## Protein content of cultured Filifactor alocis: type strain and nine oral clinical isolates (rows 1–302 of 907)

Filifactor alocis is a Gram-positive, obligately anaerobic rod of the Firmicutes that does not ferment sugars and is strongly associated with periodontitis and other oral infections. The type strain ATCC 35896 and nine isolates from oral infections were each grown anaerobically on fastidious anaerobe agar for three days. The cells were suspended, lysed and digested for label-free shotgun proteomics. This page pools all ten strains to show what the species' cells contain overall.

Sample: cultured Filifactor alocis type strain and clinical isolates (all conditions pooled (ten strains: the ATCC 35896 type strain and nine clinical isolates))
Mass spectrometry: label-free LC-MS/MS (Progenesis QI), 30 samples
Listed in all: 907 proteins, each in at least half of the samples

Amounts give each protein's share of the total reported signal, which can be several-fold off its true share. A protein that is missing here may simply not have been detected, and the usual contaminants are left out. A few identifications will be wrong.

EFE27973.2 (copper amine oxidase domain protein): 220000 ppm; ADW16161.1 (glutamate dehydrogenase, NAD-specific): 110000 ppm; EFE27651.2 (aminotransferase, acetylornithine/succinylornithine family): 100000 ppm; EFE27648.2 (N-acetyl-gamma-glutamyl-phosphate reductase): 33000 ppm; EFE27649.1 (glutamate N-acetyltransferase/amino-acid acetyltransferase): 24000 ppm; ADW16138.1 (translation elongation factor Tu): 23000 ppm; EFE28784.2 (TRAP transporter solute receptor, TAXI family): 20000 ppm; EFE28310.1 (hypothetical protein HMPREF0389_00225): 20000 ppm; EFE28823.2 (electron transfer flavoprotein domain protein): 19000 ppm; WP_041250829.1 (electron transfer flavoprotein subunit alpha/FixB family protein): 19000 ppm; EFE27838.1 (glutaconate CoA-transferase subunit A): 14000 ppm; EFE29026.1 (4-phosphoerythronate dehydrogenase): 13000 ppm; EFE28824.1 (acyl-CoA dehydrogenase, C-terminal domain protein): 13000 ppm; EFE28434.1 (amidinotransferase family protein): 11000 ppm; EFE29086.1 (basic membrane protein): 10000 ppm; EFE28882.1 (ABC transporter, substrate-binding protein, family 5): 9700 ppm; EFE28311.1 (CoA binding domain protein): 9300 ppm; EFE27942.1 (4-phosphoerythronate dehydrogenase): 9000 ppm.
EFE27839.1 (glutaconate CoA-transferase subunit B): 8900 ppm; EFE28930.1 (ribosomal protein L7/L12): 8300 ppm; EFE27857.1 (hypothetical protein HMPREF0389_01489): 7800 ppm; EFE28443.1 (DNA-binding protein HU): 7500 ppm; EFE27836.1 (putative glutaconyl-CoA decarboxylase subunit gamma): 7100 ppm; EFE27842.1 (R-phenyllactate dehydratase, medium subunit): 6100 ppm; EFE29154.2 (hypothetical protein HMPREF0389_01077): 5900 ppm; EFE27957.2 (rubredoxin): 5800 ppm; EFE28052.1 (chaperonin GroL): 5600 ppm; EFE27628.1 (copper amine oxidase domain protein): 5100 ppm; EFE27843.1 (2-hydroxyglutaryl-CoA dehydratase D-component): 4700 ppm; ADW16192.1 (Na+/H+ antiporter NhaC): 4100 ppm; EFE27650.1 (acetylglutamate kinase): 3900 ppm; EFE28380.1 (sugar-binding domain protein): 3800 ppm; EFE27840.1 (glutaconyl-CoA decarboxylase subunit alpha): 3700 ppm; EFE28874.1 (desulfoferrodoxin ferrous iron-binding domain protein): 3600 ppm; EFE27665.1 (arginine deiminase): 3400 ppm; EFE27627.1 (copper amine oxidase domain protein): 3300 ppm.
ADW16175.1 (S1 RNA binding domain protein): 3100 ppm; EFE27878.1 (4Fe-4S binding domain protein): 3100 ppm; EFE27570.1 (hypothetical protein HMPREF0389_01643): 3100 ppm; EFE28178.1 (chaperone protein DnaK): 3000 ppm; EFE27770.1 (hypothetical protein HMPREF0389_01401): 3000 ppm; EFE29027.1 (TRAP transporter solute receptor, DctP family): 3000 ppm; EFE27988.1 (amino acid carrier protein): 3000 ppm; EFE28308.2 (hypothetical protein HMPREF0389_00223): 2900 ppm; EFE28826.1 (3-hydroxybutyryl-CoA dehydrogenase): 2400 ppm; EFE27622.1 (hypothetical protein HMPREF0389_01540): 2400 ppm; EFE27978.1 (hypothetical protein HMPREF0389_01230): 2300 ppm; EFE27681.2 (poly(R)-hydroxyalkanoic acid synthase, class III, PhaE subunit): 2300 ppm; EFE28847.1 (antioxidant, AhpC/TSA family): 2300 ppm; ADW16153.1 (acetate kinase): 2300 ppm; EFE28103.1 (translation elongation factor G): 2200 ppm; EFE28925.1 (50S ribosomal protein L3): 2100 ppm; EFE28570.1 (hypothetical protein HMPREF0389_00486): 2100 ppm; EFE28922.1 (ribosomal protein L2): 2100 ppm.
EFE28194.1 (ribosome recycling factor): 2000 ppm; EFE27867.1 (ATP synthase F1, beta subunit): 2000 ppm; EFE28685.1 (cold shock protein CspA): 2000 ppm; EFE28360.1 (PPIC-type PPIASE domain protein): 1900 ppm; EFE28051.1 (chaperonin GroS): 1900 ppm; EFE28919.1 (ribosomal protein S3): 1900 ppm; EFE27831.1 (rubredoxin): 1800 ppm; EFE28924.1 (50S ribosomal protein L4): 1800 ppm; EFE28650.1 (glyceraldehyde-3-phosphate dehydrogenase, type I): 1800 ppm; EFE28517.2 (ribosomal protein L21): 1700 ppm; WP_041250859.1 (30S ribosomal protein S4): 1600 ppm; EFE28418.1 (ribosomal protein S15): 1600 ppm; ADW16149.1 (repeat protein): 1600 ppm; EFE28398.1 (cell division protein FtsZ): 1600 ppm; EFE28060.1 (ribosomal subunit interface protein): 1500 ppm; EFE28018.1 (hypothetical protein HMPREF0389_01271): 1500 ppm; EFE28825.1 (acetyl-CoA C-acetyltransferase): 1500 ppm; EFE28908.1 (ribosomal protein S5): 1500 ppm.
EFE28932.1 (ribosomal protein L1): 1500 ppm; EFE27632.1 (ribosomal protein L19): 1400 ppm; EFE28421.1 (translation elongation factor Ts): 1400 ppm; EFE28900.1 (30S ribosomal protein S13): 1400 ppm; WP_041250740.1 (hypothetical protein): 1400 ppm; EFE28926.1 (ribosomal protein S10): 1400 ppm; EFE28214.1 (GTP-sensing transcriptional pleiotropic repressor CodY): 1300 ppm; EFE29163.1 (putative translation elongation factor G): 1300 ppm; EFE28893.2 (ribosomal protein S16): 1300 ppm; EFE28920.1 (ribosomal protein L22): 1200 ppm; EFE28129.1 (fructose-1,6-bisphosphate aldolase): 1200 ppm; EFE28931.1 (ribosomal protein L10): 1100 ppm; EFE27743.1 (hypothetical protein HMPREF0389_01374): 1100 ppm; EFE28913.1 (ribosomal protein L5): 1100 ppm; EFE28982.2 (putative 3-oxoacyl-[acyl-carrier-protein] reductase): 1100 ppm; EFE28899.1 (30S ribosomal protein S11): 1100 ppm; EFE28499.2 (hypothetical protein HMPREF0389_00414): 1100 ppm; EFE27621.1 (translation elongation factor P): 1100 ppm.
WP_041250738.1 (hypothetical protein): 1000 ppm; EFE27652.1 (hypothetical protein HMPREF0389_01571): 1000 ppm; EFE28518.1 (uracil phosphoribosyltransferase): 1000 ppm; EFE27780.1 (glutaredoxin): 1000 ppm; EFE27581.2 (hypothetical protein HMPREF0389_01654): 980 ppm; ADW16147.1 (export membrane protein SecD): 970 ppm; EFE27985.1 (single-strand binding family protein): 950 ppm; EFE28911.1 (ribosomal protein S8): 950 ppm; EFE28659.1 (ribose-phosphate diphosphokinase): 940 ppm; EFE28915.1 (ribosomal protein L14): 920 ppm; EFE28420.2 (ribosomal protein S2): 900 ppm; EFE28914.1 (ribosomal protein L24): 890 ppm; EFE28534.1 (peptidase, M20/M25/M40 family): 870 ppm; EFE28897.1 (ribosomal protein L17): 870 ppm; ADW16185.1 (preprotein translocase, SecA subunit): 850 ppm; EFE27691.2 (hypothetical protein HMPREF0389_01610): 850 ppm; EFE28131.2 (glutamate synthase (NADPH), homotetrameric): 840 ppm; EFE27897.1 (hypothetical protein HMPREF0389_01149): 840 ppm.
EFE27885.1 (iron-only hydrogenase maturation rSAM protein HydG): 830 ppm; EFE28101.1 (ribosomal protein S12): 830 ppm; EFE27874.1 (isochorismatase family protein): 810 ppm; EFE28102.1 (ribosomal protein S7): 800 ppm; EFE28171.1 (ribosomal protein S9): 800 ppm; EFE27865.1 (ATP synthase F1, alpha subunit): 790 ppm; EFE28647.1 (phosphopyruvate hydratase): 790 ppm; EFE28942.1 (hypothetical protein HMPREF0389_00864): 780 ppm; EFE28163.1 (cell shape determining protein, MreB/Mrl family): 760 ppm; EFE28904.1 (adenylate kinase): 750 ppm; EFE28917.2 (ribosomal protein L29): 750 ppm; EFE27832.1 (metallo-beta-lactamase domain protein): 750 ppm; EFE28221.1 (Fe-S iron-sulfur cluster assembly protein, NifU family): 730 ppm; EFE28550.2 (aspartate--tRNA ligase): 720 ppm; EFE28815.1 (cysteine synthase A): 720 ppm; EFE28542.1 (aspartate-semialdehyde dehydrogenase): 720 ppm; EFE28907.1 (ribosomal protein L30): 690 ppm; EFE28645.2 (V-type H(+)-translocating pyrophosphatase): 690 ppm.
ADW16136.1 (heavy metal-associated domain protein): 690 ppm; EFE27573.1 (trigger factor): 690 ppm; EFE28910.1 (ribosomal protein L6): 690 ppm; EFE27599.1 (hypothetical protein HMPREF0389_01517): 690 ppm; EFE28047.1 (hypothetical protein HMPREF0389_01300): 680 ppm; EFE28441.1 (RecA protein): 680 ppm; WP_041250805.1 (hypothetical protein): 670 ppm; EFE28946.1 (DAK2 domain fusion protein YloV): 660 ppm; WP_049770190.1 (serine hydroxymethyltransferase): 640 ppm; EFE28990.1 (4-hydroxybutyrate coenzyme A transferase): 640 ppm; EFE27678.1 (electron transfer flavoprotein domain protein): 640 ppm; EFE28083.2 (LPXTG-motif cell wall anchor domain protein): 610 ppm; EFE28898.1 (DNA-directed RNA polymerase, alpha subunit): 610 ppm; EFE28760.1 (pyruvate, phosphate dikinase): 590 ppm; EFE28440.2 (asparagine--tRNA ligase): 590 ppm; EFE28086.1 (hypothetical protein HMPREF0389_01339): 590 ppm; EFE28993.1 (anaerobic ribonucleoside-triphosphate reductase): 570 ppm; EFE28049.1 (ATP synthase ab domain protein): 560 ppm.
EFE27677.1 (electron transfer flavoprotein FAD-binding domain protein): 560 ppm; EFE27930.1 (hypothetical protein HMPREF0389_01182): 550 ppm; EFE28436.1 (methionine--tRNA ligase): 550 ppm; WP_041250818.1 (septation regulator SpoVG): 540 ppm; EFE28947.2 (hypothetical protein HMPREF0389_00869): 530 ppm; EFE28918.1 (ribosomal protein L16): 530 ppm; EFE28556.1 (hypothetical protein HMPREF0389_00472): 520 ppm; EFE27620.1 (Creatinase): 510 ppm; EFE28056.1 (modulator of DNA gyrase family protein): 510 ppm; EFE29139.1 (inosine-5'-monophosphate dehydrogenase): 510 ppm; EFE27986.1 (ribosomal protein S6): 500 ppm; EFE28788.2 (hypothetical protein HMPREF0389_00708): 500 ppm; EFE27774.1 (metallo-beta-lactamase domain protein): 500 ppm; EFE27863.1 (ATP synthase F0, B subunit): 490 ppm; EFE28130.2 (ferredoxin--NADP+ reductase, subunit alpha): 490 ppm; EFE27835.1 (sodium pump decarboxylase, gamma subunit): 490 ppm; EFE27719.1 (transporter gate domain protein): 480 ppm; EFE28611.1 (HesB-like selenoprotein): 480 ppm.
ADW16180.1 (DNA-directed RNA polymerase, beta subunit): 470 ppm; EFE28921.1 (ribosomal protein S19): 470 ppm; EFE27995.1 (R3H domain protein): 470 ppm; EFE28576.1 (aminotransferase, class I/II): 470 ppm; EFE28933.1 (ribosomal protein L11): 470 ppm; EFE27841.1 ((R)-2-hydroxyglutaryl-CoA dehydratase activator): 460 ppm; EFE28419.1 (polyribonucleotide nucleotidyltransferase): 460 ppm; EFE28612.1 (ATP-dependent metallopeptidase HflB): 460 ppm; EFE28170.1 (ribosomal protein L13): 460 ppm; EFE28661.1 (CBS domain protein): 450 ppm; EFE28804.1 (ATP-dependent chaperone protein ClpB): 450 ppm; EFE28797.1 (ABC transporter, solute-binding protein): 440 ppm; EFE28063.1 (hypothetical protein HMPREF0389_01316): 440 ppm; EFE29045.1 (hypothetical protein HMPREF0389_00967): 440 ppm; WP_041250948.1 (lysine--tRNA ligase): 430 ppm; EFE28413.1 (translation initiation factor IF-2): 420 ppm; EFE28533.1 (aminopeptidase I zinc metalloprotease (M18)): 420 ppm; EFE28969.1 (phosphoglucomutase/phosphomannomutase, alpha/beta/alpha domain II): 420 ppm.
EFE27744.2 (hypothetical protein HMPREF0389_01375): 410 ppm; EFE28193.1 (UMP kinase): 410 ppm; EFE28586.1 (YmdA/YtgF family protein): 410 ppm; EFE28769.1 (UBA/TS-N domain protein): 410 ppm; EFE28827.1 (3-hydroxybutyryl-CoA dehydratase): 400 ppm; EFE27929.1 (hypothetical protein HMPREF0389_01181): 400 ppm; EFE28829.1 (ribosomal protein L20): 400 ppm; EFE28519.1 (ribose-5-phosphate isomerase B): 390 ppm; EFE29005.1 (hypothetical protein HMPREF0389_00927): 390 ppm; EFE27833.1 (hypothetical protein HMPREF0389_01464): 390 ppm; EFE28481.1 (DNA-binding regulatory protein, YebC/PmpR family): 370 ppm; EFE28887.2 (DNA-directed RNA polymerase, beta' subunit): 370 ppm; EFE27971.2 (transcriptional regulator, MarR family): 370 ppm; EFE28649.2 (phosphoglycerate kinase): 360 ppm; EFE28906.1 (ribosomal protein L15): 360 ppm; EFE28636.1 (septum site-determining protein MinD): 360 ppm; EFE27811.1 (aminotransferase, class I/II): 350 ppm; EFE28525.2 (kinase domain protein): 350 ppm.
EFE28232.1 (transcription elongation factor GreA): 350 ppm; ADW16193.1 (LPXTG-motif cell wall anchor domain protein): 350 ppm; EFE29142.1 (amino acid carrier protein): 350 ppm; EFE27958.1 (threonine--tRNA ligase): 350 ppm; EFE27931.2 (DNA gyrase, A subunit): 350 ppm; EFE28778.1 (response regulator receiver domain protein): 340 ppm; EFE27664.1 (fructose-1,6-bisphosphatase, class II): 330 ppm; EFE27669.1 (hypothetical protein HMPREF0389_01588): 330 ppm; WP_041250971.1 (ATP-dependent Clp endopeptidase proteolytic subunit ClpP): 330 ppm; EFE29024.1 (hypothetical protein HMPREF0389_00946): 320 ppm; WP_041250843.1 (transcriptional repressor): 320 ppm; EFE27824.2 (hypothetical protein HMPREF0389_01455): 320 ppm; EFE29030.1 (aminotransferase, class I/II): 320 ppm; EFE28356.1 (cysteine--tRNA ligase): 310 ppm; EFE29138.1 (GMP synthase (glutamine-hydrolyzing) domain protein): 310 ppm; EFE27821.1 (hypothetical protein HMPREF0389_01452): 300 ppm; EFE28475.1 (arginine--tRNA ligase): 300 ppm; ADW16191.1 (Na+/H+ antiporter NhaC): 300 ppm.
WP_041250876.1 (hypothetical protein): 290 ppm; EFE29191.1 (HAD hydrolase, family IB): 290 ppm; EFE28511.1 (type II/IV secretion system protein): 290 ppm; EFE27886.1 (hydrogenase maturation GTPase HydF): 280 ppm; EFE27807.1 (Na+/H+ antiporter NhaC): 280 ppm; EFE28192.1 (hydrolase, carbon-nitrogen family): 280 ppm; EFE28539.1 (glutaredoxin): 280 ppm; EFE29145.1 (hypothetical protein HMPREF0389_01067): 280 ppm; EFE29141.1 (glutaminase A): 280 ppm; EFE28024.2 (hypothetical protein HMPREF0389_01277): 280 ppm; WP_041250862.1 (hypothetical protein): 280 ppm; EFE27685.1 (glutamate--tRNA ligase): 270 ppm; EFE28207.1 (cell division protein ZapA): 270 ppm; EFE28916.1 (30S ribosomal protein S17): 270 ppm; EFE28301.1 (hypothetical protein HMPREF0389_00216): 270 ppm; EFE28500.2 (fimbrial assembly protein PilN): 270 ppm; EFE28883.1 (ABC transporter, ATP-binding protein): 270 ppm; WP_041250767.1 (dCTP deaminase): 260 ppm.
EFE29153.1 (transcriptional regulator, Spx/MgsR family): 260 ppm; EFE28515.1 (ribosomal protein L27): 260 ppm; EFE28923.1 (ribosomal protein L23): 260 ppm; EFE27805.1 (DNA-binding protein, YbaB/EbfC family): 250 ppm; EFE28044.1 (V-type ATPase 116kDa subunit family protein): 250 ppm; EFE27977.1 (glutamine-fructose-6-phosphate transaminase (isomerizing)): 240 ppm; EFE28577.1 (phosphoribosylformylglycinamidine synthase): 240 ppm; EFE27905.1 (hypothetical protein HMPREF0389_01157): 240 ppm; EFE28605.2 (peptidase, S41 family): 240 ppm; EFE28459.1 (hypothetical protein HMPREF0389_00374): 240 ppm; EFE27727.1 (cytosol aminopeptidase family, catalytic domain protein): 240 ppm; EFE28609.1 (hypothetical protein HMPREF0389_00526): 240 ppm; EFE28055.1 (TldD/PmbA family protein): 240 ppm; EFE27879.1 (CTP synthase): 230 ppm; EFE29087.1 (deoxyribose-phosphate aldolase): 230 ppm; EFE27927.1 (putative anti-sigma B factor): 230 ppm; EFE27963.1 (response regulator receiver domain protein): 230 ppm; EFE28909.1 (ribosomal protein L18): 230 ppm.
EFE28562.1 (aspartyl/glutamyl-tRNA(Asn/Gln) amidotransferase, B subunit): 230 ppm; EFE27588.1 (flavin reductase-like protein): 230 ppm; EFE28864.1 (orotate phosphoribosyltransferase): 230 ppm; EFE28510.2 (twitching motility protein): 230 ppm; EFE29004.1 (oligoendopeptidase, M3 family): 230 ppm; EFE27996.1 (membrane protein insertase, YidC/Oxa1 family): 220 ppm; EFE27862.1 (ATP synthase F0, C subunit): 220 ppm; EFE28041.1 (methionine-R-sulfoxide reductase): 220 ppm; EFE28901.2 (translation initiation factor IF-1): 220 ppm; EFE28807.1 (hypothetical protein HMPREF0389_00727): 220 ppm; EFE28220.1 (cysteine desulfurase NifS): 220 ppm; EFE28553.1 (RelA/SpoT family protein): 220 ppm; EFE28970.1 (hypothetical protein HMPREF0389_00892): 210 ppm; EFE28461.1 (ribosomal protein S21): 210 ppm; EFE28187.1 (nicotinate phosphoribosyltransferase): 210 ppm; EFE28852.1 (hypothetical protein HMPREF0389_00774): 210 ppm; EFE28480.1 (hypothetical protein HMPREF0389_00395): 210 ppm; EFE27984.2 (ribosomal protein S18): 210 ppm.
EFE28458.1 (RNA polymerase sigma factor RpoD): 210 ppm; EFE28048.1 (ATP synthase ab domain protein): 200 ppm; EFE27560.1 (ribosomal protein L9): 200 ppm; EFE27631.1 (glycosyltransferase, group 1 family protein): 200 ppm; EFE28805.1 (ankyrin repeat protein): 200 ppm; EFE27714.2 (hypothetical protein HMPREF0389_01345): 200 ppm; EFE28681.1 (pyridine nucleotide-disulfide oxidoreductase): 200 ppm; EFE28410.1 (transcription termination factor NusA): 200 ppm; EFE28112.1 (ribosomal protein S20): 200 ppm; EFE28753.1 (DJ-1 family protein): 200 ppm; EFE28557.1 (pyruvate carboxylase): 190 ppm; EFE27745.1 (alanine racemase): 190 ppm; EFE27771.1 (hypothetical protein HMPREF0389_01402): 190 ppm; EFE28484.1 (phosphoribosylaminoimidazolesuccinocarboxamide synthase): 190 ppm; EFE29084.1 (LPXTG-motif cell wall anchor domain protein): 190 ppm; EFE28563.1 (aspartyl/glutamyl-tRNA(Asn/Gln) amidotransferase, A subunit): 190 ppm; EFE28651.2 (glutaminase A): 190 ppm; EFE28006.2 (UDP-N-acetylmuramate dehydrogenase): 190 ppm.
EFE27575.1 (ATP-dependent Clp protease, ATP-binding subunit ClpX): 180 ppm; EFE27804.1 (DNA polymerase III, subunit gamma and tau): 180 ppm; EFE27894.1 (tryptophan--tRNA ligase): 180 ppm; EFE28597.1 (amidohydrolase family protein): 180 ppm; EFE28801.2 (copper amine oxidase domain protein): 180 ppm; EFE27883.1 (putative iron-only hydrogenase system regulator): 180 ppm; EFE27768.1 (rhodanese-like protein): 180 ppm; EFE29043.1 (hypothetical protein HMPREF0389_00965): 180 ppm; EFE27922.2 (proline--tRNA ligase): 170 ppm; EFE28106.2 (hypothetical protein HMPREF0389_00019): 170 ppm; EFE27932.1 (DNA gyrase, B subunit): 170 ppm; EFE27826.1 (lipoprotein, YaeC family): 170 ppm; EFE29192.1 (hypothetical protein HMPREF0389_01117): 170 ppm; EFE28676.1 (Ppx/GppA phosphatase family protein): 170 ppm.

Enzymes of amino acid metabolism rank high: glutamate dehydrogenase and several arginine-biosynthesis enzymes, including an acetylornithine aminotransferase, N-acetyl-gamma-glutamyl-phosphate reductase and acetylglutamate kinase. The glutamate fermentation route via 2-hydroxyglutarate is also well represented, with glutaconate CoA-transferase, 2-hydroxyglutaryl-CoA dehydratase and glutaconyl-CoA decarboxylase subunits. This fits an organism that gets its energy from amino acids rather than sugars. Many proteins carry only automated or hypothetical annotations, so names such as the leading copper amine oxidase domain protein describe predicted domains rather than demonstrated functions. The 30 samples are triplicate cultures of the ten strains, not 30 independent isolates.